**Mtss2 (Protein MTSS 2), Mus musculus [Q6P9S0]**

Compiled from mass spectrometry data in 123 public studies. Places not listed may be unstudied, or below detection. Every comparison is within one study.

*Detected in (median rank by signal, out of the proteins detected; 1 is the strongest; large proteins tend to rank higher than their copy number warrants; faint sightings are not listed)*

• primary neurons — rank 1200 of 9200 (1 study)
• thalamus — rank 2100 of 8800 (1 study)
• neural stem cells — rank 1500 of 4000 (1 study)
• cerebellum — rank 2200 of 5500 (9 studies, middle half 1700 to 2400)
• hypothalamus — rank 2400 of 6200 (6 studies, 2000 to 2800)
• brain — rank 2500 of 5800 (31 studies, middle half 2200 to 3100)
• cortical neurons (Mus musculus with West Nile virus) — rank 2400 of 4800 (1 study)
• retina — rank 2400 of 4600 (8 studies, middle half 2000 to 3000)
• olfactory bulb — rank 2600 of 5200 (2 studies, 1100 to 4000)
• lung — rank 3300 of 8400 (3 studies, 1700 to 5200)
• kidney — rank 3900 of 11000 (1 study)
• ventral tegmental area — rank 2200 of 3200 (1 study)
• hippocampal neurons — rank 3300 of 7300 (2 studies, 2500 to 4000)
• cortical neurons — rank 2900 of 5800 (6 studies, 2100 to 4100)
• cerebral cortex — rank 3100 of 6700 (6 studies, 2100 to 4300)
• midbrain — rank 2700 of 5100 (1 study)
• astrocytes — rank 3200 of 6800 (2 studies, 2700 to 3800)
• prefrontal cortex — rank 3200 of 6300 (2 studies, 2800 to 3600)
• spinal cord stem cell cultures — rank 2800 of 4900 (1 study)
• embryonic fibroblasts — rank 3600 of 7900 (2 studies, 2600 to 4600)
• cortico-hippocampal neurons — rank 2600 of 4000 (1 study)
• hippocampus — rank 3300 of 6000 (17 studies, middle half 2500 to 3500)
• embryo head — rank 3800 of 7400 (1 study)
• corpus callosum — rank 3200 of 5100 (2 studies, 3000 to 3400)
• cortex — rank 3700 of 6700 (1 study)
• dentate gyrus — rank 3100 of 4700 (1 study)
• spinal cord neural stem cells — rank 3400 of 5400 (1 study)
• nucleus accumbens — rank 3500 of 5400 (1 study)
• striatum — rank 3800 of 6100 (6 studies, 2800 to 4900)
• sciatic nerve — rank 4300 of 6800 (2 studies, 3800 to 4700)
• pancreatic islets — rank 4900 of 8500 (2 studies, 4800 to 5100)
• dorsal root ganglion — rank 5100 of 8800 (2 studies, 4600 to 5600)
• forebrain — rank 5200 of 7600 (1 study)
• fibroblasts — rank 5500 of 7900 (1 study)

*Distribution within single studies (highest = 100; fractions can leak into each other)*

• cerebellum 100, hippocampus 49, cerebral cortex 36
• brain 100, liver 51, kidney 47
• brain 100, spleen 32, lung 30, gonadal adipose tissue 27, down to large intestine 19
• cerebellum 100, tectum 50, olfactory bulb 45, hippocampus 44, down to frontal cortex 37

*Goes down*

• post-nuclear supernatant of doxycycline-induced Cas9 mouse embryonic fibroblasts; Wdr7 knockout vs control sgRNA: 1.7-fold (n=4)

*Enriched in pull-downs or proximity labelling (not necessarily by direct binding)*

• streptavidin pull-downs of biotinylated proteins from cortex of adult mice with astrocyte-specific AAV expression; astrocyte TurboID pull-down vs tdTomato control pull-down, both PBS-injected: 10-fold (n=3)
• streptavidin pull-downs from brainstem of adult mice; TH-Cre;Rosa26-TurboID biotinylated-protein pull-down vs wild-type without TurboID: 2.3-fold (n=3)
• streptavidin pull-downs from striatum of adult mice with APEX2 expressed in dopaminergic neurons; APEX2 labeling vs APEX2-negative control: quantified only in Str APEX2 (n=4)
• streptavidin pull-downs of APEX2-biotinylated proteins from the striatum of adult mice with Anxa1-Cre-targeted dopamine axons; Anxa1-Cre APEX2 pull-down vs Cre-negative control, Lrrk2 G2019S vehicle: 7.8-fold (n=3)
• streptavidin pull-downs from ventral midbrain of adult mice with APEX2 expressed in dopaminergic neurons; APEX2 labeling vs APEX2-negative control: quantified only in VM APEX2 (n=4)

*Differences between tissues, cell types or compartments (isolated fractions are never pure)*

• Mus musculus synaptic membranes; cerebellum vs hippocampus, males: 2.1-fold higher (n=4)
• Mus musculus; cerebellum vs frontal cortex: 2.7-fold higher (n=8)
• Mus musculus; dorsal spinal cord vs dorsal root ganglia: 1.7-fold higher (n=6)
• Mus musculus; kidney vs brain: 2.2-fold lower (n=2)
• Mus musculus; liver vs brain: 2-fold lower (n=2)

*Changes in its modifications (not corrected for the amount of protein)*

• S270 phosphorylation (Q6P9S0): mouse 3T3-L1 adipocytes differentiated in culture; dexamethasone vs untreated, both insulin-stimulated: 4.1-fold lower (n=4)
• S404 and/or S408 and/or T415 phosphorylation (Q6P9S0): mouse Ba/F3 pro-B cells expressing JAK2; ruxolitinib and EPO vs EPO alone, wild-type JAK2: quantified only in WT RUX+EPO (n=4)
• S419 phosphorylation (Q6P9S0): mouse 3T3-L1 adipocytes differentiated in culture; dexamethasone vs untreated, both insulin-stimulated: 2.5-fold lower (n=4)
• S419 phosphorylation (Q6P9S0): mouse 3T3-L1 adipocytes differentiated in culture; dexamethasone vs untreated, both unstimulated: 1.9-fold lower (n=4)
• S419 phosphorylation (Q6P9S0): mouse 3T3-L1 adipocytes differentiated in culture; antimycin A vs untreated, both unstimulated: 1.7-fold lower (n=4)
• S564 phosphorylation (Q6P9S0): 3T3-L1 adipocytes differentiated in culture from fibroblasts; insulin stimulation vs no insulin, both untreated: 8.7-fold higher (n=4)
• S564 phosphorylation (Q6P9S0): ULK1/ULK2 double knockout mouse embryonic fibroblasts; HBSS starvation (1 h) vs fed DMEM, in ULK1-re-expressing cells: 2.2-fold lower (n=5)
• S564 phosphorylation (Q6P9S0): hippocampus of adult male C57BL/6N mice; pilocarpine-induced status epilepticus vs mock treatment, both 4 h after, diazepam given to both: 1.5-fold higher (n=4)
• S564 phosphorylation (Q6P9S0): quiescent primary lung fibroblasts from mice, grown to confluence in culture; 450 mOsm/l medium vs 350 mOsm/l control, both at 37 °C: 1.5-fold lower (n=2)
• S575 phosphorylation (Q6P9S0): mouse 3T3-L1 adipocytes differentiated in culture; dexamethasone vs untreated, both insulin-stimulated: 1.9-fold lower (n=4)
• S575 phosphorylation (Q6P9S0): mouse 3T3-L1 adipocytes differentiated in culture; dexamethasone vs untreated, both unstimulated: 2.3-fold lower (n=4)
• S575 phosphorylation (Q6P9S0): quiescent primary lung fibroblasts from mice, grown to confluence in culture; 450 mOsm/l medium vs 350 mOsm/l control, both at 37 °C: 1.4-fold lower (n=2)
• S575 phosphorylation (Q6P9S0): quiescent primary lung fibroblasts from mice, grown to confluence in culture; 32 °C vs 37 °C, both in 350 mOsm/l medium: 1.5-fold higher (n=2)
• T560 phosphorylation (Q6P9S0): mouse 3T3-L1 adipocytes differentiated in culture; chronic insulin vs untreated, both insulin-stimulated: 4.2-fold lower (n=4)
• Y567 phosphorylation (Q6P9S0): mouse 3T3-L1 adipocytes differentiated in culture; insulin (100 nM, 10 min) vs no insulin, in control cells: 12-fold higher (n=6)
• Y567 phosphorylation (Q6P9S0): mouse 3T3-L1 adipocytes differentiated in culture; insulin (100 nM, 10 min) vs no insulin, in dexamethasone-treated cells: quantified only in dex insulin (n=4)
• Y567 phosphorylation (Q6P9S0): mouse 3T3-L1 adipocytes differentiated in culture; insulin (100 nM, 10 min) vs no insulin, in TNF-treated cells: 9-fold higher (n=4)
• Y567 phosphorylation (Q6P9S0): mouse 3T3-L1 adipocytes differentiated in culture; insulin (100 nM, 10 min) vs no insulin, in MPQ-treated cells: 13-fold higher (n=4); this study has 4 more such comparisons